## Sus scrofa CRELD1 protein disulfide-isomerase

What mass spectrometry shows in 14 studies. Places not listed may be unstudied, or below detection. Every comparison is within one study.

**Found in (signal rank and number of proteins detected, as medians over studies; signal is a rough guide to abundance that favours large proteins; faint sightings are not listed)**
• cerebrospinal fluid  rank 300 of 740 (1 study)
• granulosa cells  rank 730 of 3700 (2 studies, 270 to 1200)
• fermented sausage (Sus scrofa with Lactococcus lactis)  rank 860 of 1900 (1 study)
• heart left ventricle  rank 1400 of 3500 (1 study)
• pancreas  rank 2300 of 6500 (2 studies, 1800 to 2800)
• right ventricle  rank 2300 of 5000 (1 study)
• left ventricle  rank 2300 of 5000 (1 study)
• right atrium  rank 2400 of 5200 (1 study)
• left atrium  rank 2400 of 5200 (1 study)
• anterior pituitary cells  rank 2800 of 6400 (1 study)
• pancreatic ductal organoids  rank 3200 of 8300 (1 study)
• endometrium  rank 2600 of 5100 (1 study)
• lung  rank 3100 of 6100 (1 study)
• caudate nucleus  rank 2900 of 5100 (1 study)
• liver  rank 3200 of 5600 (1 study)
• longissimus dorsi muscle  rank 3300 of 5100 (1 study)

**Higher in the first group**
• longissimus dorsi muscle of large-body Lijiang pigs | 6 months vs 0 months old, large-body Lijiang pigs | 2.9-fold (n=3)
• longissimus dorsi muscle of small-body Lijiang pigs | 6 months vs 0 months old, small-body Lijiang pigs | 2.3-fold (n=3)